**Fat1 (FAT atypical cadherin 1), Mus musculus**

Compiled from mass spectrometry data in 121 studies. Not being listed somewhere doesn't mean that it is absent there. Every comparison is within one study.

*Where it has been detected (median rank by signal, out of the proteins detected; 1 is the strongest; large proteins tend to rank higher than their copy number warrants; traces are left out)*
podocytes [#130 of 7400 (1 study)]
KP-1 cells [#420 of 3600 (1 study)]
adipose tissue [#580 of 6500 (1 study)]
forearm bone [#650 of 6400 (1 study)]
femur [#660 of 6200 (1 study)]
pelvis [#700 of 6100 (1 study)]
hepatoma cells [#920 of 8600 (1 study)]
fibroblasts [#990 of 7900 (1 study)]
cortical astrocytes [#970 of 6500 (1 study)]
skin fibroblasts [#920 of 5400 (1 study)]
neural stem cells [#740 of 3400 (1 study)]
embryonic fibroblasts [#1000 of 6400 (11 studies, middle half 620 to 1700)]
spinal cord neural stem cells [#1000 of 5400 (1 study)]
KPK cells [#850 of 3700 (1 study)]
posterior presomitic mesoderm [#1200 of 7400 (1 study)]
glomeruli [#1400 of 9700 (1 study)]
nucleus pulposus [#960 of 4300 (1 study)]
lung fibroblasts [#1300 of 7100 (1 study)]
calvaria [#1000 of 4600 (1 study)]
gonadal white adipocytes [#1500 of 7600 (1 study)]
stomach [#1600 of 7700 (3 studies, 1200 to 1700)]
small intestine [#1300 of 5200 (1 study)]
lung [#1700 of 7900 (5 studies, 910 to 3000)]
anterior presomitic mesoderm [#1800 of 7500 (1 study)]
spleen [#1800 of 7500 (3 studies, 1000 to 4200)]
C2C12 cells [#1900 of 7200 (1 study)]
aorta [#1500 of 4600 (2 studies, 1200 to 1800)]
hepatocytes [#2000 of 7700 (2 studies, 1800 to 2200)]
large intestine [#2000 of 7300 (1 study)]
pancreas [#2100 of 7900 (1 study)]
reprogrammed hepatocytes [#1500 of 3800 (1 study)]
kidney [#2000 of 6600 (7 studies, 790 to 3600)]
pancreatic cancer cells [#2100 of 7100 (1 study)]
testis [#2300 of 8600 (3 studies, 2300 to 5300)]
cerebrospinal fluid [#1100 of 1900 (1 study)]
superior mesenteric artery [#1300 of 2400 (1 study)]
blood myeloid cells [#2000 of 6000 (1 study)]
thoracic aorta [#2400 of 7900 (1 study)]
LM3 cells [#2100 of 5800 (1 study)]
pluripotent stem cells [#2300 of 7000 (1 study)]
brain [#2300 of 6400 (12 studies, middle half 1400 to 3100)]
subcutaneous white adipose tissue [#2400 of 6100 (1 study)]
intestine [#2700 of 7600 (3 studies, 1700 to 3100)]
cortex [#2500 of 6700 (1 study)]
somites [#2800 of 7500 (1 study)]
gonadal adipose tissue [#2700 of 6400 (1 study)]
cerebellum [#2600 of 6000 (5 studies, 1500 to 3800)]
small intestine epithelium [#2500 of 4900 (1 study)]
liver [#2900 of 6400 (19 studies, middle half 1600 to 3600)]
embryonic stem cells [#2600 of 5200 (5 studies, 2200 to 4600)]
colon [#3300 of 7500 (1 study)]
primary neurons [#3700 of 9200 (1 study)]
intestinal epithelial cells [#3300 of 7300 (1 study)]
cerebral cortex [#3400 of 7500 (2 studies, 3100 to 3800)]
iKras PDAC cells [#2900 of 5100 (1 study)]
NSC-34 cells [#3200 of 6300 (1 study)]
head [#3100 of 5800 (1 study)]
kidney glomerulus [#3800 of 8800 (1 study)]
kidney medullary cells [#2700 of 4200 (1 study)]
Pfa1 cells [#2700 of 4100 (1 study)]
embryo [#3200 of 5700 (1 study)]
cortical neurons [#3500 of 6500 (4 studies, 930 to 3900)]
primary myoblasts [#3200 of 5000 (2 studies, 2300 to 4100)]
gastruloids [#3300 of 5500 (1 study)]
N9 microglia [#3600 of 6300 (1 study)]
mIMCD-3 cells [#3200 of 4700 (1 study)]
MIN6 cells [#4400 of 8300 (1 study)]
bone marrow [#3800 of 6200 (1 study)]
distal colon [#3800 of 6000 (1 study)]
ileum [#3900 of 6100 (1 study)]
hippocampal neurons [#4900 of 8000 (1 study)]
spinal cord stem cell cultures [#4900 of 7700 (1 study)]
ML-1 cells [#4800 of 7000 (1 study)]
thalamus [#6000 of 8800 (1 study)]

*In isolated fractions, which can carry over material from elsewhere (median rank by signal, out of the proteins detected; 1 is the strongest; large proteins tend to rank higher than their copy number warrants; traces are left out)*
B16-F1R2 cells, extracellular vesicles [#50 of 1500 (1 study)]
brain endothelial cells, culture medium [#87 of 2000 (1 study)]
8661 pancreatic cancer cells, culture medium [#110 of 2600 (1 study)]
MC3T3-E1 cells, matrix vesicles [#110 of 1600 (1 study)]
B16-F1 cells, extracellular vesicles [#120 of 1500 (1 study)]
prostate organoids, culture medium [#68 of 310 (1 study)]
9091 pancreatic cancer cells, culture medium [#220 of 2700 (1 study)]
pancreatic cancer cell lines, culture medium [#110 of 650 (1 study)]
B16-F10 cells, extracellular vesicles [#170 of 1400 (2 studies, 45 to 290)]
pancreatic cancer cells, culture medium [#240 of 2800 (1 study)]
reprogrammed hepatocytes, culture medium [#200 of 1700 (1 study)]
primary myoblasts, cytoplasm [#380 of 3800 (1 study)]
brain endothelial cells, extracellular vesicles [#590 of 4900 (1 study)]
embryonic fibroblasts, membranes [#520 of 3700 (1 study)]
iKras PDAC cells, RNA-bound proteins (OOPS interface) [#580 of 2200 (1 study)]
pluripotent stem cells, chromatin [#1100 of 5600 (1 study)]
gonadal white adipocytes, culture medium [#1800 of 6900 (1 study)]
C2C12 cells, cytoplasm [#2000 of 6900 (1 study)]

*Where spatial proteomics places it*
plasma membrane [liver]

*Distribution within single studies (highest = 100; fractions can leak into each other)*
heart 100, skeletal muscle 11, small intestine 5, lung 5, down to spleen 2
posterior presomitic mesoderm 100, anterior presomitic mesoderm 50, somites 23
cerebellum 100, olfactory bulb 42, septum 31, tectum 26, down to hippocampus 20

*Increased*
Zbed6 knockout vs wild type [C2C12 mouse myoblast cells]: 1.8x
ZNG1 mutant vs wild type, both with Beng50 [cultured mouse cells with mutant ZNG1 vs cultured mouse cells with wild-type ZNG1]: 3.6x (n=4)
CYLD-deficient vs wild-type, day 3 of reprogramming [mouse embryonic fibroblasts and early iPSC colonies during reprogramming with Yamanaka factors]: 1.9x (n=3)
CYLD-deficient vs wild-type, day 4 of reprogramming [mouse embryonic fibroblasts and early iPSC colonies during reprogramming with Yamanaka factors]: 1.6x (n=3)
6 h of epiblast-like cell induction vs untreated [mouse embryonic stem cells (E14TG2a) differentiated towards epiblast-like cells]: 9.4x (n=4)
24 h of epiblast-like cell induction vs untreated [mouse embryonic stem cells (E14TG2a) differentiated towards epiblast-like cells]: 6.4x (n=4)
48 h of epiblast-like cell induction vs untreated [mouse embryonic stem cells (E14TG2a) differentiated towards epiblast-like cells]: 6.2x (n=4)
72 h of epiblast-like cell induction vs untreated [mouse embryonic stem cells (E14TG2a) differentiated towards epiblast-like cells]: 15x (n=4)
serum/LIF steady state vs 2iL ground state [mouse E14Tg2a embryonic stem cells]: quantified only in SL steady state (n=3)
epiblast-like stem cells (72 h) vs 2iL ground state [mouse E14Tg2a embryonic stem cells]: quantified only in EpiLSC (n=3)
2iL to serum/LIF for 1 day vs 2iL [mouse E14Tg2a embryonic stem cells]: quantified only in SL day 1 (n=3)
2iL to serum/LIF for 7 days vs 2iL [mouse E14Tg2a embryonic stem cells]: quantified only in SL day 7 (n=3)
Kras G12D induction (doxycycline 24 h) vs uninduced [RNA-crosslinked protein interface fraction (OOPS) of mouse iKras pancreatic ductal adenocarcinoma cells]: 1.5x (n=6)
4 weeks vs 1 week of age [kidney of C57BL/6J mice]: 1.6x (n=10)
bleomycin-induced fibrosis at day 28 vs healthy day 0 [lung tissue of mice]: 1.5x (n=4)
increased flexion loading (Ca3-6) vs normal loading (Ca6-9), in Sdc4 knockout mice [nucleus pulposus tissue from caudal intervertebral discs of mice]: 1.7x (n=3)
cerulein-induced acute pancreatitis vs sham [pancreas of mice]: 1.6x (n=6)

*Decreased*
day 3 vs day 0 of reprogramming, wild-type [mouse embryonic fibroblasts and early iPSC colonies during reprogramming with Yamanaka factors]: 4.4x (n=3)
day 3 vs day 0 of reprogramming, CYLD-deficient [mouse embryonic fibroblasts and early iPSC colonies during reprogramming with Yamanaka factors]: 3.1x (n=3)
day 21 vs day 7 of osteogenic differentiation [matrix vesicles isolated from extracellular matrix of MC3T3-E1 mouse osteoblast cultures]: 1.5x (n=3)
BB94 vs DMSO [conditioned medium of cultured pancreatic cancer cells derived from KPCP mouse tumors]: 2.3x (n=3)

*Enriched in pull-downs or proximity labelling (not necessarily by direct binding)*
Twinkle-K320E-APEX2 vs empty vector [APEX2 proximity-labelling streptavidin pull-downs from mouse C2C12 myoblasts]: quantified only in K320E-APEX2 (n=3)
anti-IgLON5 antibody-induced IgLON5 cluster proximity labeling vs control IgG labeling [primary hippocampal neurons from wild-type neonatal mice cultured to DIV12, biotinylated by antibody-guided proximity labeling]: 3.5x (n=4)

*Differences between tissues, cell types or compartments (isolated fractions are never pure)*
cerebellum vs frontal cortex [Mus musculus]: 4x higher (n=8)
kidney vs liver, ZT7 [Mus musculus nuclear extract]: 1.8x lower (n=3)
somites vs anterior PSM [Mus musculus]: 2.2x lower (n=3)
somites vs anterior PSM at timepoint 1 [Mus musculus]: 1.7x lower (n=4)
somites vs anterior PSM at timepoint 2 [Mus musculus]: 1.6x lower (n=4)

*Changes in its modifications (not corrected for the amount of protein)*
S4274 phosphorylation (F2Z4A3): HBSS starvation (1 h) vs fed DMEM, in ULK1-re-expressing cells [ULK1/ULK2 double knockout mouse embryonic fibroblasts]: 1.8x lower (n=5)
S4297 phosphorylation (A0A1L1SQU7): dexamethasone vs untreated, both insulin-stimulated [mouse 3T3-L1 adipocytes differentiated in culture]: 1.9x lower (n=4)
S4355 phosphorylation (F2Z4A3): HBSS starvation (1 h) vs fed DMEM, in ULK1-re-expressing cells [ULK1/ULK2 double knockout mouse embryonic fibroblasts]: 3.2x lower (n=5)
S4475 phosphorylation (F2Z4A3): HBSS starvation (1 h) vs fed DMEM, in ULK1-re-expressing cells [ULK1/ULK2 double knockout mouse embryonic fibroblasts]: 1.7x lower (n=5)
S4475 phosphorylation (F2Z4A3): etoposide (0.5 µM, 4 h) vs untreated [mouse embryonic stem cells grown in SILAC medium]: 2x higher (n=2)
S4512 phosphorylation (F2Z4A3): HBSS starvation (1 h) vs fed DMEM, in ULK1-re-expressing cells [ULK1/ULK2 double knockout mouse embryonic fibroblasts]: 1.5x lower (n=5)
S4530 phosphorylation (A0A1L1SQU7): dexamethasone vs untreated, both unstimulated [mouse 3T3-L1 adipocytes differentiated in culture]: 4.1x lower (n=4)
S4533 phosphorylation (A0A1L1SQU7): TNF vs untreated, both unstimulated [mouse 3T3-L1 adipocytes differentiated in culture]: 6.6x higher (n=4)